# Mus musculus Tmem45a – Transmembrane protein 45A

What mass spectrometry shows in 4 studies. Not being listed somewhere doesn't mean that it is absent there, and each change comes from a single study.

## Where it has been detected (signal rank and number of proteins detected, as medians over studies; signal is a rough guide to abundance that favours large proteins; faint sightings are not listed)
paw skin: no. 2800 of 6900 (2 studies, 2700 to 2900)

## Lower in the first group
Acly shRNA knockdown vs control [mouse C3H10T1/2 cells]: 2.6× (n=3)

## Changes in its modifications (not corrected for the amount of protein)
S269 phosphorylation (Q60774): dexamethasone vs untreated, both insulin-stimulated [mouse 3T3-L1 adipocytes differentiated in culture]: 3.5× lower (n=4)
S269 phosphorylation (Q60774): dexamethasone vs untreated, both unstimulated [mouse 3T3-L1 adipocytes differentiated in culture]: 3.7× lower (n=4)